## 3-O-Methylgallic acid

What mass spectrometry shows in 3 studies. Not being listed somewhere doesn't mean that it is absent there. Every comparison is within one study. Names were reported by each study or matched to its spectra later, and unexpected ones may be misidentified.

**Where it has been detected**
- intestinal lumen (Homo sapiens)	1 study
- stool (Homo sapiens)	1 study
- urine (Homo sapiens)	1 study
- fruit (Prunus armeniaca)	1 study